Title: Ephrin-A4 (EFNA4) in Homo sapiens

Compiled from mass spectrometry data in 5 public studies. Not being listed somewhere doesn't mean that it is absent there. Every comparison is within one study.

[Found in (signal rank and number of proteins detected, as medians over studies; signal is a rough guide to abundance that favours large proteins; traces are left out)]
seminal plasma; rank 500 of 780 (1 study)
semen; rank 1000 of 1800 (1 study)
iPSC-derived cardiomyocytes; rank 7700 of 11000 (1 study)

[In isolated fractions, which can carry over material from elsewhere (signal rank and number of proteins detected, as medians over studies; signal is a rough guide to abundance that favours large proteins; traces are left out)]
LS1034 cells, culture medium; rank 1400 of 5700 (1 study)

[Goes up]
10 mM FAC vs untreated [human Huh7 hepatoma cells]: quantified only in 10 mM FAC (n=4)

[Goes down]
acidic pH 6.4 vs pH 7.4, both in hypoxia [human SW1222 colorectal cancer cells]: 4.7-fold (n=3)